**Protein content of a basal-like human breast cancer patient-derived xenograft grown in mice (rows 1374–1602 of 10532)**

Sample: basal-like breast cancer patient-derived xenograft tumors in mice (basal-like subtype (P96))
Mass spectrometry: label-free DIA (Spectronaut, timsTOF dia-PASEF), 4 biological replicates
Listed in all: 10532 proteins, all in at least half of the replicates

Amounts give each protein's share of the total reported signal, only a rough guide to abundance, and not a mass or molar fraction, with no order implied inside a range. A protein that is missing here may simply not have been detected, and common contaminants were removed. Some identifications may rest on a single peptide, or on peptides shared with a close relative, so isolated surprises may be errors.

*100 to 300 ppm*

| symbol | name | organism |
| --- | --- | --- |
| ABHD16A | Phosphatidylserine lipase ABHD16A | Homo sapiens |
| ACADM | Medium-chain specific acyl-CoA dehydrogenase, mitochondrial | Homo sapiens |
| ACTR1B | Beta-centractin | Homo sapiens |
| ACY1 | Aminoacylase-1 | Homo sapiens |
| ADSL | Adenylosuccinate lyase | Homo sapiens |
| AGK | Acylglycerol kinase, mitochondrial | Homo sapiens |
| AIF1L | Allograft inflammatory factor 1-like | Homo sapiens |
| AK3 | GTP:AMP phosphotransferase AK3, mitochondrial | Homo sapiens |
| ALDH2 | Aldehyde dehydrogenase, mitochondrial | Homo sapiens |
| ARFIP1 | Arfaptin-1 | Homo sapiens |
| Arhgdib | Rho GDP-dissociation inhibitor 2 | Mus musculus |
| Arpc1b | Actin-related protein 2/3 complex subunit 1B | Mus musculus |
| ASNS | Asparagine synthetase [glutamine-hydrolyzing] | Homo sapiens |
| ATAD3A | ATPase family AAA domain-containing protein 3A | Homo sapiens |
| ATP13A1 | Endoplasmic reticulum transmembrane helix translocase | Homo sapiens |
| ATP5ME | ATP synthase F(0) complex subunit e, mitochondrial | Homo sapiens |
| ATP6V1H | V-type proton ATPase subunit H | Homo sapiens |
| BCAT1 | Branched-chain-amino-acid aminotransferase, cytosolic | Homo sapiens |
| BCKDK | Branched-chain alpha-ketoacid dehydrogenase kinase | Homo sapiens |
| BPHL | Serine hydrolase BPHL | Homo sapiens |
| BRIX1 | Ribosome biogenesis protein BRX1 homolog | Homo sapiens |
| CAPZA2 | F-actin-capping protein subunit alpha-2 | Homo sapiens |
| CARS1 | Cysteine--tRNA ligase, cytoplasmic | Homo sapiens |
| Cavin1 | Caveolae-associated protein 1 | Mus musculus |
| CBX3 | Chromobox protein homolog 3 | Homo sapiens |
| CCDC124 | Coiled-coil domain-containing protein 124 | Homo sapiens |
| CD81 | CD81 antigen | Homo sapiens |
| CELF1 | CUGBP Elav-like family member 1 | Homo sapiens |
| CIAPIN1 | Anamorsin | Homo sapiens |
| CNN2 | Calponin-2 | Homo sapiens |
| CNOT1 | CCR4-NOT transcription complex subunit 1 | Homo sapiens |
| Col14a1 | Collagen alpha-1(XIV) chain | Mus musculus |
| Col15a1 | Collagen alpha-1(XV) chain | Mus musculus |
| COL6A3 | Collagen alpha-3(VI) chain | Homo sapiens |
| COPS8 | COP9 signalosome complex subunit 8 | Homo sapiens |
| CORO1A | Coronin-1A | Homo sapiens |
| COX6A1 | Cytochrome c oxidase subunit 6A1, mitochondrial | Homo sapiens |
| CPOX | Oxygen-dependent coproporphyrinogen-III oxidase, mitochondrial | Homo sapiens |
| CRYBG1 | Beta/gamma crystallin domain-containing protein 1 | Homo sapiens |
| Cstb | Cystatin-B | Mus musculus |
| CTSB | Cathepsin B | Homo sapiens |
| DAP | Death-associated protein 1 | Homo sapiens |
| DAP3 | Small ribosomal subunit protein mS29 | Homo sapiens |
| DBT | Lipoamide acyltransferase component of branched-chain alpha-keto acid dehydrogenase complex, mitochondrial | Homo sapiens |
| DCTN1 | Dynactin subunit 1 | Homo sapiens |
| DDAH1 | N(G),N(G)-dimethylarginine dimethylaminohydrolase 1 | Homo sapiens |
| DDX18 | ATP-dependent RNA helicase DDX18 | Homo sapiens |
| DDX27 | Probable ATP-dependent RNA helicase DDX27 | Homo sapiens |
| DIS3 | Exosome complex exonuclease RRP44 | Homo sapiens |
| DNAAF5 | Dynein axonemal assembly factor 5 | Homo sapiens |
| DPM1 | Dolichol-phosphate mannosyltransferase subunit 1 | Homo sapiens |
| DRG2 | Developmentally-regulated GTP-binding protein 2 | Homo sapiens |
| Dstn | Destrin | Mus musculus |
| DYNC1LI1 | Cytoplasmic dynein 1 light intermediate chain 1 | Homo sapiens |
| EIF4A3 | Eukaryotic initiation factor 4A-III | Homo sapiens |
| EMG1 | Ribosomal RNA small subunit methyltransferase NEP1 | Homo sapiens |
| Eps15 | Epidermal growth factor receptor substrate 15 | Mus musculus |
| ERMP1 | Endoplasmic reticulum metallopeptidase 1 | Homo sapiens |
| Esd | S-formylglutathione hydrolase | Mus musculus |
| FADS2 | Acyl-CoA 6-desaturase | Homo sapiens |
| FAHD2B | Oxaloacetate tautomerase FAHD2B, mitochondrial | Homo sapiens |
| Fetub | Fetuin-B | Mus musculus |
| GAA | Lysosomal alpha-glucosidase | Homo sapiens |
| Gale | UDP-glucose 4-epimerase | Mus musculus |
| GCLM | Glutamate--cysteine ligase regulatory subunit | Homo sapiens |
| GFM1 | Elongation factor G, mitochondrial | Homo sapiens |
| Gfus | GDP-L-fucose synthase | Mus musculus |
| Ggct | Gamma-glutamylcyclotransferase | Mus musculus |
| GLRX5 | Glutaredoxin-related protein 5, mitochondrial | Homo sapiens |
| GNPDA1 | Glucosamine-6-phosphate deaminase 1 | Homo sapiens |
| GOSR2 | Golgi SNAP receptor complex member 2 | Homo sapiens |
| Gpi | Glucose-6-phosphate isomerase | Mus musculus |
| GPX4 | Phospholipid hydroperoxide glutathione peroxidase GPX4 | Homo sapiens |
| GSPT2 | Eukaryotic peptide chain release factor GTP-binding subunit ERF3B | Homo sapiens |
| Gstm1 | Glutathione S-transferase Mu 1 | Mus musculus |
| HAGH | Hydroxyacylglutathione hydrolase, mitochondrial | Homo sapiens |
| HEXA | Beta-hexosaminidase subunit alpha | Homo sapiens |
| HEXB | Beta-hexosaminidase subunit beta | Homo sapiens |
| Hint1 | Adenosine 5'-monophosphoramidase HINT1 | Mus musculus |
| HMGCS1 | Hydroxymethylglutaryl-CoA synthase, cytoplasmic | Homo sapiens |
| Hnrnpdl | Heterogeneous nuclear ribonucleoprotein D-like | Mus musculus |
| HSPG2 | Basement membrane-specific heparan sulfate proteoglycan core protein | Homo sapiens |
| HTATSF1 | 17S U2 SnRNP complex component HTATSF1 | Homo sapiens |
| IDH3A | Isocitrate dehydrogenase [NAD] subunit alpha, mitochondrial | Homo sapiens |
| Itih2 | Inter-alpha-trypsin inhibitor heavy chain H2 | Mus musculus |
| Itih3 | Inter-alpha-trypsin inhibitor heavy chain H3 | Mus musculus |
| IVD | Isovaleryl-CoA dehydrogenase, mitochondrial | Homo sapiens |
| KMT2D | Histone-lysine N-methyltransferase 2D | Homo sapiens |
| Lamc1 | Laminin subunit gamma-1 | Mus musculus |
| LAMTOR1 | Ragulator complex protein LAMTOR1 | Homo sapiens |
| Larp1 | La-related protein 1 | Mus musculus |
| Lgmn | Legumain | Mus musculus |
| LSM14B | Protein LSM14 homolog B | Homo sapiens |
| MACROH2A2 | Core histone macro-H2A.2 | Homo sapiens |
| MAGED1 | Melanoma-associated antigen D1 | Homo sapiens |
| MAPK14 | Mitogen-activated protein kinase 14 | Homo sapiens |
| Marcks | Myristoylated alanine-rich C-kinase substrate | Mus musculus |
| MCFD2 | Multiple coagulation factor deficiency protein 2 | Homo sapiens |
| MEPCE | 7SK snRNA methylphosphate capping enzyme | Homo sapiens |
| METAP1 | Methionine aminopeptidase 1 | Homo sapiens |
| METTL13 | eEF1A lysine and N-terminal methyltransferase | Homo sapiens |
| MPST | 3-mercaptopyruvate sulfurtransferase | Homo sapiens |
| MRPL15 | Large ribosomal subunit protein uL15m | Homo sapiens |
| MRPL39 | Large ribosomal subunit protein mL39 | Homo sapiens |
| MRPL4 | Large ribosomal subunit protein uL4m | Homo sapiens |
| MRPL40 | Large ribosomal subunit protein mL40 | Homo sapiens |
| MRPL9 | Large ribosomal subunit protein bL9m | Homo sapiens |
| MRPS9 | Small ribosomal subunit protein uS9m | Homo sapiens |
| MTREX | Exosome RNA helicase MTR4 | Homo sapiens |
| Myh7 | Myosin-7 | Mus musculus |
| MYO6 | Unconventional myosin-VI | Homo sapiens |
| NAGLU | Alpha-N-acetylglucosaminidase | Homo sapiens |
| NCAPG2 | Condensin-2 complex subunit G2 | Homo sapiens |
| NDRG3 | Protein NDRG3 | Homo sapiens |
| NDUFA10 | NADH dehydrogenase [ubiquinone] 1 alpha subcomplex subunit 10, mitochondrial | Homo sapiens |
| Ndufs7 | NADH dehydrogenase [ubiquinone] iron-sulfur protein 7, mitochondrial | Mus musculus |
| NECTIN4 | Nectin-4 | Homo sapiens |
| NHP2 | H/ACA ribonucleoprotein complex subunit 2 | Homo sapiens |
| NOP2 | 28S rRNA (cytosine(4447)-C(5))-methyltransferase | Homo sapiens |
| NQO1 | NAD(P)H dehydrogenase [quinone] 1 | Homo sapiens |
| NSF | Vesicle-fusing ATPase | Homo sapiens |
| NUP153 | Nuclear pore complex protein Nup153 | Homo sapiens |
| NUP54 | Nucleoporin p54 | Homo sapiens |
| OSTF1 | Osteoclast-stimulating factor 1 | Homo sapiens |
| PCYT1A | Choline-phosphate cytidylyltransferase A | Homo sapiens |
| Pgk1 | Phosphoglycerate kinase 1 | Mus musculus |
| Pgm1 | Phosphoglucomutase-1 | Mus musculus |
| PGM1 | Phosphoglucomutase-1 | Homo sapiens |
| PGP | Glycerol-3-phosphate phosphatase | Homo sapiens |
| PLP2 | Proteolipid protein 2 | Homo sapiens |
| PLPBP | Pyridoxal phosphate homeostasis protein | Homo sapiens |
| PMM2 | Phosphomannomutase 2 | Homo sapiens |
| PMPCB | Mitochondrial-processing peptidase subunit beta | Homo sapiens |
| POLR1C | DNA-directed RNA polymerases I and III subunit RPAC1 | Homo sapiens |
| PPAT | Amidophosphoribosyltransferase | Homo sapiens |
| PPCS | Phosphopantothenate--cysteine ligase | Homo sapiens |
| Ppic | Peptidyl-prolyl cis-trans isomerase C | Mus musculus |
| PPP1R14B | Protein phosphatase 1 regulatory subunit 14B | Homo sapiens |
| PPP2R5C | Serine/threonine-protein phosphatase 2A 56 kDa regulatory subunit gamma isoform | Homo sapiens |
| PRCC | Proline-rich protein PRCC | Homo sapiens |
| PRKRA | Interferon-inducible double-stranded RNA-dependent protein kinase activator A | Homo sapiens |
| PRPSAP1 | Phosphoribosyl pyrophosphate synthase-associated protein 1 | Homo sapiens |
| Ptbp3 | Polypyrimidine tract-binding protein 3 | Mus musculus |
| PTK7 | Inactive tyrosine-protein kinase 7 | Homo sapiens |
| PTPN1 | Tyrosine-protein phosphatase non-receptor type 1 | Homo sapiens |
| PUM3 | Pumilio homolog 3 | Homo sapiens |
| RAB13 | Ras-related protein Rab-13 | Homo sapiens |
| RAE1 | mRNA export factor RAE1 | Homo sapiens |
| RANBP3 | Ran-binding protein 3 | Homo sapiens |
| RAVER1 | Ribonucleoprotein PTB-binding 1 | Homo sapiens |
| RBM17 | Splicing factor 45 | Homo sapiens |
| S100A14 | Protein S100-A14 | Homo sapiens |
| SAE1 | SUMO-activating enzyme subunit 1 | Homo sapiens |
| SAFB | Scaffold attachment factor B1 | Homo sapiens |
| SBDS | Ribosome maturation protein SBDS | Homo sapiens |
| Serpinb6 | Serpin B6 | Mus musculus |
| SLC25A24 | Mitochondrial adenyl nucleotide antiporter SLC25A24 | Homo sapiens |
| SMS | Spermine synthase | Homo sapiens |
| Snd1 | Staphylococcal nuclease domain-containing protein 1 | Mus musculus |
| SNW1 | SNW domain-containing protein 1 | Homo sapiens |
| SNX1 | Sorting nexin-1 | Homo sapiens |
| SPR | Sepiapterin reductase | Homo sapiens |
| STK3 | Serine/threonine-protein kinase 3 | Homo sapiens |
| STUB1 | E3 ubiquitin-protein ligase CHIP | Homo sapiens |
| TBL1XR1 | F-box-like/WD repeat-containing protein TBL1XR1 | Homo sapiens |
| TCOF1 | Treacle protein | Homo sapiens |
| TECR | Very-long-chain enoyl-CoA reductase | Homo sapiens |
| THOC2 | THO complex subunit 2 | Homo sapiens |
| TIMM50 | Mitochondrial import inner membrane translocase subunit TIM50 | Homo sapiens |
| Tnnc2 | Troponin C, skeletal muscle | Mus musculus |
| TOMM34 | Mitochondrial import receptor subunit TOM34 | Homo sapiens |
| TPP2 | Tripeptidyl-peptidase 2 | Homo sapiens |
| TRMT112 | Multifunctional methyltransferase subunit TRM112-like protein | Homo sapiens |
| TSNAX | Translin-associated protein X | Homo sapiens |
| TSR1 | Pre-rRNA-processing protein TSR1 homolog | Homo sapiens |
| UBFD1 | Ubiquitin domain-containing protein UBFD1 | Homo sapiens |
| UBQLN2 | Ubiquilin-2 | Homo sapiens |
| UCK2 | Uridine-cytidine kinase 2 | Homo sapiens |
| VASP | Vasodilator-stimulated phosphoprotein | Homo sapiens |
| Vat1 | Synaptic vesicle membrane protein VAT-1 homolog | Mus musculus |
| VPS45 | Vacuolar protein sorting-associated protein 45 | Homo sapiens |
| WBP11 | WW domain-binding protein 11 | Homo sapiens |
| XPNPEP1 | Xaa-Pro aminopeptidase 1 | Homo sapiens |
| Ywhab | 14-3-3 protein beta/alpha | Mus musculus |
| ZW10 | Centromere/kinetochore protein zw10 homolog | Homo sapiens |
| ZYX | Zyxin | Homo sapiens |

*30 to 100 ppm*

| gene | name | matched species |
| --- | --- | --- |
| CAPN1 | Calpain-1 catalytic subunit | Homo sapiens |
| CLINT1 | Clathrin interactor 1 | Homo sapiens |
| Ctsz | Cathepsin Z | Mus musculus |
| DERL1 | Derlin-1 | Homo sapiens |
| EDC4 | Enhancer of mRNA-decapping protein 4 | Homo sapiens |
| EIF2B3 | Translation initiation factor eIF2B subunit gamma | Homo sapiens |
| EML4 | Echinoderm microtubule-associated protein-like 4 | Homo sapiens |
| GALE | UDP-glucose 4-epimerase | Homo sapiens |
| Gar1 | H/ACA ribonucleoprotein complex subunit 1 | Mus musculus |
| GRWD1 | Glutamate-rich WD repeat-containing protein 1 | Homo sapiens |
| HIBCH | 3-hydroxyisobutyryl-CoA hydrolase, mitochondrial | Homo sapiens |
| Hsp90b1 | Endoplasmin | Mus musculus |
| Itih1 | Inter-alpha-trypsin inhibitor heavy chain H1 | Mus musculus |
| LAMB1 | Laminin subunit beta-1 | Homo sapiens |
| Ldhb | L-lactate dehydrogenase B chain | Mus musculus |
| MAPK1IP1L | MAPK-interacting and spindle-stabilizing protein-like | Homo sapiens |
| MRPL49 | Large ribosomal subunit protein mL49 | Homo sapiens |
| Mtap | S-methyl-5'-thioadenosine phosphorylase | Mus musculus |
| MTHFD1L | Monofunctional C1-tetrahydrofolate synthase, mitochondrial | Homo sapiens |
| NAT10 | RNA cytidine acetyltransferase | Homo sapiens |
| NDUFAF3 | NADH dehydrogenase [ubiquinone] 1 alpha subcomplex assembly factor 3 | Homo sapiens |
| NDUFB6 | NADH dehydrogenase [ubiquinone] 1 beta subcomplex subunit 6 | Homo sapiens |
| Ndufs2 | NADH dehydrogenase [ubiquinone] iron-sulfur protein 2, mitochondrial | Mus musculus |
| NIF3L1 | NIF3-like protein 1 | Homo sapiens |
| NT5DC1 | 5'-nucleotidase domain-containing protein 1 | Homo sapiens |
| PACSIN2 | Protein kinase C and casein kinase substrate in neurons protein 2 | Homo sapiens |
| PCNP | PEST proteolytic signal-containing nuclear protein | Homo sapiens |
| PMPCA | Mitochondrial-processing peptidase subunit alpha | Homo sapiens |
| RCN2 | Reticulocalbin-2 | Homo sapiens |
| SEC23IP | SEC23-interacting protein | Homo sapiens |
| SELENOI | Ethanolaminephosphotransferase 1 | Homo sapiens |
| Serping1 | Plasma protease C1 inhibitor | Mus musculus |
| Son | Protein SON | Mus musculus |
| STAT5A | Signal transducer and activator of transcription 5A | Homo sapiens |
| Stk24 | Serine/threonine-protein kinase 24 | Mus musculus |
| TMEM109 | Voltage-gated monoatomic cation channel TMEM109 | Homo sapiens |
| TMOD3 | Tropomodulin-3 | Homo sapiens |
| TSFM | Elongation factor Ts, mitochondrial | Homo sapiens |
| VPS4B | Vacuolar protein sorting-associated protein 4B | Homo sapiens |
| XRCC1 | DNA repair protein XRCC1 | Homo sapiens |
| YKT6 | Synaptobrevin homolog YKT6 | Homo sapiens |
| ZC3H11A | Zinc finger CCCH domain-containing protein 11A | Homo sapiens |
| ZMPSTE24 | CAAX prenyl protease 1 homolog | Homo sapiens |